## Cell-surface proteome of wild-type human SH-SY5Y neuroblastoma cells (rows 1–230 of 2304)

Glycoproteins on the outer surface of intact human SH-SY5Y neuroblastoma cells were labelled through their oxidized sugars with biocytin hydrazide, using aniline as a catalyst. The labelled proteins were captured on neutravidin resin and digested with trypsin for label-free mass spectrometry. These wild-type cells are the reference line for a study of sacsin, the protein lost in the inherited cerebellar ataxia ARSACS.

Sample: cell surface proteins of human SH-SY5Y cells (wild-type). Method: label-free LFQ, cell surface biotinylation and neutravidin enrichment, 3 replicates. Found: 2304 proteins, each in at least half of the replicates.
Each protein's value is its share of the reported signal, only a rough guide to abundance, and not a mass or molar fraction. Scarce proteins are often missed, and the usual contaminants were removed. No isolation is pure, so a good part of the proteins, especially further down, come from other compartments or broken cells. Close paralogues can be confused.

| gene name | accession | protein name | share (%) |
| --- | --- | --- | --- |
| ALCAM | Q13740 | CD166 antigen | 4.2 |
| ACTB | P60709 | Actin, cytoplasmic 1 | 1.9 |
| SLC1A5 | Q15758 | Neutral amino acid transporter B(0) | 1.9 |
| BSG | P35613 | Basigin | 1.4 |
| ATP1A1 | P05023 | Sodium/potassium-transporting ATPase subunit alpha-1 | 1.4 |
| HSPA5 | P11021 | Endoplasmic reticulum chaperone BiP | 1.2 |
| IMMT | Q16891 | MICOS complex subunit MIC60 | 1.2 |
| SLC3A2 | P08195 | Amino acid transporter heavy chain SLC3A2 | 1.1 |
| ABCB1 | P08183 | ATP-dependent translocase ABCB1 | 1 |
| ATP1B1 | P05026 | Sodium/potassium-transporting ATPase subunit beta-1 | 0.99 |
| NCAM1 | P13591 | Neural cell adhesion molecule 1 | 0.88 |
| CNTFR | P26992 | Ciliary neurotrophic factor receptor subunit alpha | 0.83 |
| CNTN1 | Q12860 | Contactin-1 | 0.81 |
| HNRNPA2B1 | P22626 | Heterogeneous nuclear ribonucleoproteins A2/B1 | 0.8 |
| EEF1A1/EEF1A1P5 | P68104 | Elongation factor 1-alpha 1 | 0.79 |
| TUBA1B/TUBA4A | P68363 | Tubulin alpha-1B chain | 0.78 |
| TUBB4B | P68371 | Tubulin beta-4B chain | 0.78 |
| COX4I1 | P13073 | Cytochrome c oxidase subunit 4 isoform 1, mitochondrial | 0.72 |
| PGAP1 | Q75T13 | GPI inositol-deacylase | 0.71 |
| THY1 | P04216 | Thy-1 membrane glycoprotein | 0.69 |
| LSAMP | Q13449 | Limbic system-associated membrane protein | 0.66 |
| ITGB1 | P05556 | Integrin beta-1 | 0.64 |
| SLC25A6 | P12236 | ADP/ATP translocase 3 | 0.6 |
| PDIA3 | P30101 | Protein disulfide-isomerase A3 | 0.59 |
| PRKDC | P78527 | DNA-dependent protein kinase catalytic subunit | 0.57 |
| CDH2 | P19022 | Cadherin-2 | 0.56 |
| LRRC8C | Q8TDW0 | Volume-regulated anion channel subunit LRRC8C | 0.48 |
| CADM1 | Q9BY67 | Cell adhesion molecule 1 | 0.48 |
| PTK7 | Q13308 | Inactive tyrosine-protein kinase 7 | 0.44 |
| MT-CO2 | P00403 | Cytochrome c oxidase subunit 2 | 0.44 |
| COX5A | P20674 | Cytochrome c oxidase subunit 5A, mitochondrial | 0.42 |
| RPS6 | P62753 | Small ribosomal subunit protein eS6 | 0.41 |
| BCHE | P06276 | Cholinesterase | 0.41 |
| FASTKD5 | Q7L8L6 | FAST kinase domain-containing protein 5, mitochondrial | 0.4 |
| NRCAM | Q92823 | Neuronal cell adhesion molecule | 0.39 |
| RPN1 | P04843 | Dolichyl-diphosphooligosaccharide--protein glycosyltransferase subunit 1 | 0.39 |
| VIM | P08670 | Vimentin | 0.38 |
| RPS27A/UBA52/UBB/… | P62979 | Ubiquitin-ribosomal protein eS31 fusion protein | 0.35 |
| CTNNB1 | P35222 | Catenin beta-1 | 0.35 |
| PVR | P15151 | Poliovirus receptor | 0.34 |
| TUBB2B | Q9BVA1 | Tubulin beta-2B chain | 0.33 |
| HSP90B1 | P14625 | Endoplasmin | 0.3 |
| CNN3 | Q15417 | Calponin-3 | 0.3 |
| NIPSNAP1 | Q9BPW8 | Protein NipSnap homolog 1 | 0.3 |
| AHSA1 | O95433 | Activator of 90 kDa heat shock protein ATPase homolog 1 | 0.29 |
| ATP1B3 | P54709 | Sodium/potassium-transporting ATPase subunit beta-3 | 0.28 |
| HSPD1 | P10809 | 60 kDa heat shock protein, mitochondrial | 0.28 |
| TOP1 | P11387 | DNA topoisomerase 1 | 0.28 |
| EPB41 | P11171 | Protein 4.1 | 0.28 |
| RPS2 | P15880 | Small ribosomal subunit protein uS5 | 0.28 |
| COX6C | P09669 | Cytochrome c oxidase subunit 6C | 0.27 |
| CD59 | P13987 | CD59 glycoprotein | 0.26 |
| NONO | Q15233 | Non-POU domain-containing octamer-binding protein | 0.26 |
| IGF1R | P08069 | Insulin-like growth factor 1 receptor | 0.26 |
| ACTC1/ACTG2/ACTA1/… | P68032 | Actin, alpha cardiac muscle 1 | 0.26 |
| GLG1 | Q92896 | Golgi apparatus protein 1 | 0.26 |
| PCCB | P05166 | Propionyl-CoA carboxylase beta chain, mitochondrial | 0.26 |
| HSP90AB1 | P08238 | Heat shock protein HSP 90-beta | 0.25 |
| LONP1 | P36776 | Lon protease homolog, mitochondrial | 0.25 |
| DPYSL5 | Q9BPU6 | Dihydropyrimidinase-related protein 5 | 0.25 |
| CD276 | Q5ZPR3 | CD276 antigen | 0.25 |
| DBH | P09172 | Dopamine beta-hydroxylase | 0.25 |
| TUBB | P07437 | Tubulin beta chain | 0.25 |
| HSPA8 | P11142 | Heat shock cognate 71 kDa protein | 0.24 |
| SLC7A5 | Q01650 | Large neutral amino acids transporter small subunit 1 | 0.24 |
| HSPA9 | P38646 | Stress-70 protein, mitochondrial | 0.23 |
| HNRNPA3 | P51991 | Heterogeneous nuclear ribonucleoprotein A3 | 0.23 |
| CD47 | Q08722 | Leukocyte surface antigen CD47 | 0.23 |
| NDUFS3 | O75489 | NADH dehydrogenase [ubiquinone] iron-sulfur protein 3, mitochondrial | 0.23 |
| RPL28 | P46779 | Large ribosomal subunit protein eL28 | 0.22 |
| HNRNPA1/HNRNPA1L2 | P09651 | Heterogeneous nuclear ribonucleoprotein A1 | 0.22 |
| SLC25A3 | Q00325 | Solute carrier family 25 member 3 | 0.22 |
| GNB1 | P62873 | Guanine nucleotide-binding protein G(I)/G(S)/G(T) subunit beta-1 | 0.22 |
| GLUD1/GLUD2 | P00367 | Glutamate dehydrogenase 1, mitochondrial | 0.22 |
| FMNL2/FMNL3 | Q96PY5 | Formin-like protein 2 | 0.22 |
| SFPQ | P23246 | Splicing factor, proline- and glutamine-rich | 0.21 |
| L1CAM | P32004 | Neural cell adhesion molecule L1 | 0.21 |
| ADGRL2 | O95490 | Adhesion G protein-coupled receptor L2 | 0.2 |
| LRRC59 | Q96AG4 | Leucine-rich repeat-containing protein 59 | 0.2 |
| PTGFRN | Q9P2B2 | Prostaglandin F2 receptor negative regulator | 0.2 |
| CSE1L | P55060 | Exportin-2 | 0.19 |
| SNRPD1 | P62314 | Small nuclear ribonucleoprotein Sm D1 | 0.19 |
| MPZL1 | O95297 | Myelin protein zero-like protein 1 | 0.19 |
| ABCC1 | P33527 | Multidrug resistance-associated protein 1 | 0.19 |
| LAMP1 | P11279 | Lysosome-associated membrane glycoprotein 1 | 0.19 |
| JAM3 | Q9BX67 | Junctional adhesion molecule C | 0.19 |
| MDH2 | P40926 | Malate dehydrogenase, mitochondrial | 0.18 |
| STOML2 | Q9UJZ1 | Stomatin-like protein 2, mitochondrial | 0.18 |
| VGF | O15240 | Neurosecretory protein VGF | 0.18 |
| HNRNPU | Q00839 | Heterogeneous nuclear ribonucleoprotein U | 0.18 |
| ECH1 | Q13011 | Delta(3,5)-Delta(2,4)-dienoyl-CoA isomerase, mitochondrial | 0.18 |
| ITGA1 | P56199 | Integrin alpha-1 | 0.18 |
| ATP5F1A | P25705 | ATP synthase F(1) complex subunit alpha, mitochondrial | 0.17 |
| SNRPD3 | P62318 | Small nuclear ribonucleoprotein Sm D3 | 0.17 |
| NDUFB10 | O96000 | NADH dehydrogenase [ubiquinone] 1 beta subcomplex subunit 10 | 0.17 |
| PKM | P14618 | Pyruvate kinase PKM | 0.17 |
| TUFM | P49411 | Elongation factor Tu, mitochondrial | 0.17 |
| HYOU1 | Q9Y4L1 | Hypoxia up-regulated protein 1 | 0.17 |
| SLC29A1 | Q99808 | Equilibrative nucleoside transporter 1 | 0.16 |
| EGFR | P00533 | Epidermal growth factor receptor | 0.16 |
| SLC44A2 | Q8IWA5 | Choline transporter-like protein 2 | 0.16 |
| PLXNB2 | O15031 | Plexin-B2 | 0.16 |
| SERPINH1 | P50454 | Serpin H1 | 0.16 |
| GNAS | Q5JWF2 | Guanine nucleotide-binding protein G(s) subunit alpha isoforms XLas | 0.16 |
| GOT2 | P00505 | Aspartate aminotransferase, mitochondrial | 0.16 |
| RPS3 | P23396 | Small ribosomal subunit protein uS3 | 0.16 |
| ADAR | P55265 | Double-stranded RNA-specific adenosine deaminase | 0.16 |
| SLC4A7 | Q9Y6M7 | Sodium bicarbonate cotransporter 3 | 0.16 |
| HNRNPH1 | P31943 | Heterogeneous nuclear ribonucleoprotein H | 0.16 |
| SCARB2 | Q14108 | Lysosome membrane protein 2 | 0.15 |
| SNRNP70 | P08621 | U1 small nuclear ribonucleoprotein 70 kDa | 0.15 |
| RPS23 | P62266 | Small ribosomal subunit protein uS12 | 0.15 |
| RPL10 | P27635 | Large ribosomal subunit protein uL16 | 0.15 |
| RTN1 | Q16799 | Reticulon-1 | 0.15 |
| MRC2 | Q9UBG0 | C-type mannose receptor 2 | 0.15 |
| CACNA2D1 | P54289 | Voltage-dependent calcium channel subunit alpha-2/delta-1 | 0.15 |
| RPL26 | P61254 | Large ribosomal subunit protein uL24 | 0.15 |
| CACNA2D2 | Q9NY47 | Voltage-dependent calcium channel subunit alpha-2/delta-2 | 0.15 |
| VDAC2 | P45880 | Non-selective voltage-gated ion channel VDAC2 | 0.15 |
| DKC1 | O60832 | H/ACA ribonucleoprotein complex subunit DKC1 | 0.15 |
| NDUFAF2 | Q8N183 | NADH dehydrogenase [ubiquinone] 1 alpha subcomplex assembly factor 2 | 0.15 |
| RTN4 | Q9NQC3 | Reticulon-4 | 0.15 |
| STT3A | P46977 | Dolichyl-diphosphooligosaccharide--protein glycosyltransferase subunit STT3A | 0.15 |
| SND1 | Q7KZF4 | Staphylococcal nuclease domain-containing protein 1 | 0.15 |
| LGALS1 | P09382 | Galectin-1 | 0.14 |
| YWHAE | P62258 | 14-3-3 protein epsilon | 0.14 |
| CALU | O43852 | Calumenin | 0.14 |
| RPL27A | P46776 | Large ribosomal subunit protein uL15 | 0.14 |
| CYC1 | P08574 | Cytochrome c1, heme protein, mitochondrial | 0.14 |
| ANO6 | Q4KMQ2 | Anoctamin-6 | 0.14 |
| NPM1 | P06748 | Nucleophosmin | 0.14 |
| DDOST | P39656 | Dolichyl-diphosphooligosaccharide--protein glycosyltransferase 48 kDa subunit | 0.14 |
| RAN | P62826 | GTP-binding nuclear protein Ran | 0.13 |
| SEC63 | Q9UGP8 | Translocation protein SEC63 homolog | 0.13 |
| RPS3A | P61247 | Small ribosomal subunit protein eS1 | 0.13 |
| RPS8 | P62241 | Small ribosomal subunit protein eS8 | 0.13 |
| UQCRC2 | P22695 | Cytochrome b-c1 complex subunit 2, mitochondrial | 0.13 |
| GAPDH | P04406 | Glyceraldehyde-3-phosphate dehydrogenase | 0.13 |
| TMEM119 | Q4V9L6 | Transmembrane protein 119 | 0.13 |
| ATP1A3 | P13637 | Sodium/potassium-transporting ATPase subunit alpha-3 | 0.13 |
| GANAB | Q14697 | Neutral alpha-glucosidase AB | 0.13 |
| HSP90AA1 | P07900 | Heat shock protein HSP 90-alpha | 0.13 |
| CD200 | P41217 | OX-2 membrane glycoprotein | 0.13 |
| RPS14 | P62263 | Small ribosomal subunit protein uS11 | 0.13 |
| RPS27 | P42677 | Small ribosomal subunit protein eS27 | 0.12 |
| ITGAV | P06756 | Integrin alpha-V | 0.12 |
| SLC25A5 | P05141 | ADP/ATP translocase 2 | 0.12 |
| RPS9 | P46781 | Small ribosomal subunit protein uS4 | 0.12 |
| H2AZ2/H2AZ1 | Q71UI9 | Histone H2A.V | 0.12 |
| SLC39A10 | Q9ULF5 | Zinc transporter ZIP10 | 0.12 |
| EPHB2 | P29323 | Ephrin type-B receptor 2 | 0.12 |
| PRDX3 | P30048 | Thioredoxin-dependent peroxide reductase, mitochondrial | 0.12 |
| SNRPN/SNRPB | P63162 | Small nuclear ribonucleoprotein-associated protein N | 0.12 |
| NME4 | O00746 | Nucleoside diphosphate kinase, mitochondrial | 0.12 |
| NIPSNAP2 | O75323 | Protein NipSnap homolog 2 | 0.12 |
| NDUFS1 | P28331 | NADH-ubiquinone oxidoreductase 75 kDa subunit, mitochondrial | 0.12 |
| GNAI3 | P08754 | Guanine nucleotide-binding protein G(i) subunit alpha-3 | 0.12 |
| FAM234A | Q9H0X4 | Protein FAM234A | 0.12 |
| COX5B | P10606 | Cytochrome c oxidase subunit 5B, mitochondrial | 0.12 |
| RPL18 | Q07020 | Large ribosomal subunit protein eL18 | 0.11 |
| H2AC20/H2AC18/H2AC14/… | Q16777 | Histone H2A type 2-C | 0.11 |
| H1-0 | P07305 | Histone H1.0 | 0.11 |
| MCAM | P43121 | Cell surface glycoprotein MUC18 | 0.11 |
| RPL7A | P62424 | Large ribosomal subunit protein eL8 | 0.11 |
| STRA6 | Q9BX79 | Receptor for retinol uptake STRA6 | 0.11 |
| TFRC | P02786 | Transferrin receptor protein 1 | 0.11 |
| NPTN | Q9Y639 | Neuroplastin | 0.11 |
| RPL11 | P62913 | Large ribosomal subunit protein uL5 | 0.11 |
| RPS4X | P62701 | Small ribosomal subunit protein eS4, X isoform | 0.11 |
| NDUFAB1 | O14561 | Acyl carrier protein, mitochondrial | 0.11 |
| ROR2 | Q01974 | Tyrosine-protein kinase transmembrane receptor ROR2 | 0.11 |
| SDC1 | P18827 | Syndecan-1 | 0.11 |
| PARP1 | P09874 | Poly [ADP-ribose] polymerase 1 | 0.11 |
| YWHAZ | P63104 | 14-3-3 protein zeta/delta | 0.11 |
| TRAP1 | Q12931 | Heat shock protein 75 kDa, mitochondrial | 0.11 |
| RPL4 | P36578 | Large ribosomal subunit protein uL4 | 0.1 |
| IGSF8 | Q969P0 | Immunoglobulin superfamily member 8 | 0.1 |
| CNNM3 | Q8NE01 | Metal transporter CNNM3 | 0.1 |
| RPL6 | Q02878 | Large ribosomal subunit protein eL6 | 0.1 |
| CALR | P27797 | Calreticulin | 0.1 |
| RPL7 | P18124 | Large ribosomal subunit protein uL30 | 0.1 |
| CANX | P27824 | Calnexin | 0.1 |
| EPHB4 | P54760 | Ephrin type-B receptor 4 | 0.1 |
| TCOF1 | Q13428 | Treacle protein | 0.1 |
| SLC7A1 | P30825 | High affinity cationic amino acid transporter 1 | 0.099 |
| NOMO2/NOMO3 | Q5JPE7 | BOS complex subunit NOMO2 | 0.099 |
| MRPL40 | Q9NQ50 | Large ribosomal subunit protein mL40 | 0.098 |
| PLOD3 | O60568 | Multifunctional procollagen lysine hydroxylase and glycosyltransferase LH3 | 0.097 |
| HNRNPK | P61978 | Heterogeneous nuclear ribonucleoprotein K | 0.097 |
| RPL22 | P35268 | Large ribosomal subunit protein eL22 | 0.097 |
| SNRPG/SNRPGP15 | P62308 | Small nuclear ribonucleoprotein G | 0.096 |
| CFL1 | P23528 | Cofilin-1 | 0.096 |
| SLC39A6 | Q13433 | Zinc transporter ZIP6 | 0.096 |
| NCAM2 | O15394 | Neural cell adhesion molecule 2 | 0.096 |
| RPL13 | P26373 | Large ribosomal subunit protein eL13 | 0.096 |
| SNRPA1 | P09661 | U2 small nuclear ribonucleoprotein A' | 0.096 |
| RPL15 | P61313 | Large ribosomal subunit protein eL15 | 0.095 |
| HSD17B4 | P51659 | Peroxisomal multifunctional enzyme type 2 | 0.095 |
| NDUFA5 | Q16718 | NADH dehydrogenase [ubiquinone] 1 alpha subcomplex subunit 5 | 0.095 |
| RAB39A | Q14964 | Ras-related protein Rab-39A | 0.095 |
| SLC2A1 | P11166 | Solute carrier family 2, facilitated glucose transporter member 1 | 0.094 |
| PCCA | P05165 | Propionyl-CoA carboxylase alpha chain, mitochondrial | 0.094 |
| RPS11 | P62280 | Small ribosomal subunit protein uS17 | 0.093 |
| NDUFV1 | P49821 | NADH dehydrogenase [ubiquinone] flavoprotein 1, mitochondrial | 0.093 |
| EBP | Q15125 | 3-beta-hydroxysteroid-Delta(8),Delta(7)-isomerase | 0.093 |
| RAB5C | P51148 | Ras-related protein Rab-5C | 0.091 |
| DAG1 | Q14118 | Dystroglycan 1 | 0.091 |
| RPL23 | P62829 | Large ribosomal subunit protein uL14 | 0.09 |
| NUCB1 | Q02818 | Nucleobindin-1 | 0.089 |
| RPL3 | P39023 | Large ribosomal subunit protein uL3 | 0.089 |
| JUP | P14923 | Junction plakoglobin | 0.089 |
| MCCC1 | Q96RQ3 | Methylcrotonoyl-CoA carboxylase subunit alpha, mitochondrial | 0.088 |
| SNRPB2 | P08579 | U2 small nuclear ribonucleoprotein B'' | 0.088 |
| ADAM22 | Q9P0K1 | Disintegrin and metalloproteinase domain-containing protein 22 | 0.087 |
| DHX9 | Q08211 | ATP-dependent RNA helicase A | 0.086 |
| CXADR | P78310 | Coxsackievirus and adenovirus receptor | 0.086 |
| RPL18A | Q02543 | Large ribosomal subunit protein eL20 | 0.086 |
| PLOD1 | Q02809 | Procollagen-lysine,2-oxoglutarate 5-dioxygenase 1 | 0.086 |
| CDC27 | P30260 | Cell division cycle protein 27 homolog | 0.085 |
| H1-2 | P16403 | Histone H1.2 | 0.085 |
| ITGA2 | P17301 | Integrin alpha-2 | 0.085 |
| PHB2 | Q99623 | Prohibitin-2 | 0.084 |
| TXNDC5 | Q8NBS9 | Thioredoxin domain-containing protein 5 | 0.084 |
| ACE | P12821 | Angiotensin-converting enzyme | 0.084 |
| SSR1 | P43307 | Translocon-associated protein subunit alpha | 0.083 |
| IDH2 | P48735 | Isocitrate dehydrogenase [NADP], mitochondrial | 0.083 |
| MT-CO1 | P00395 | Cytochrome c oxidase subunit 1 | 0.082 |
| ERP44 | Q9BS26 | Endoplasmic reticulum resident protein 44 | 0.082 |
| RPN2 | P04844 | Dolichyl-diphosphooligosaccharide--protein glycosyltransferase subunit 2 | 0.081 |
| DAB2IP | Q5VWQ8 | Disabled homolog 2-interacting protein | 0.08 |

Plasma membrane glycoproteins rank near the top, including the adhesion molecule ALCAM, the amino acid transporters SLC1A5 and SLC3A2, basigin and the sodium pump subunits ATP1A1 and ATP1B1. Neural adhesion proteins such as NCAM1, contactin-1, CADM1 and cadherin-2 fit the neuroblastoma origin of the cells. Tubulins and mitochondrial proteins such as IMMT and COX4I1 also appear high, which is typical carryover from avidin-based capture and does not mean these proteins sit on the cell surface.